# Zhx2 – Zinc fingers and homeoboxes protein 2, Rattus norvegicus [Q80VX4]

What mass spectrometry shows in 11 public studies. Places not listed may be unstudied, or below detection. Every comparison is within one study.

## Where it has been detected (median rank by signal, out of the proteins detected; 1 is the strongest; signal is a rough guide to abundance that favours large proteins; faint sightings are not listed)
  neurointermediate lobe of pituitary	no. 3700 of 7800 (1 study)
  kidney	no. 3800 of 7600 (2 studies, 3300 to 4300)
  spinal cord	no. 3700 of 6000 (2 studies, 3300 to 4000)
  INS-1E cells	no. 4900 of 10000 (1 study)
  cultured neuronal cells	no. 3900 of 6300 (1 study)
  kidney tubules	no. 3900 of 5900 (1 study)
  glomerulus	no. 4300 of 6200 (1 study)
  heart	no. 4600 of 6700 (1 study)
  hippocampus	no. 5100 of 7700 (2 studies, 3700 to 6400)

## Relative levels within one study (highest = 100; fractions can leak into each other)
  fractions of INS-1E cells: nucleus 100, membranes 98, whole 63, cytoplasm 34

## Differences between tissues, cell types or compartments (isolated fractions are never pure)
  cytoplasm vs total lysate — Rattus norvegicus INS-1E cells — 2.7-fold lower (n=3)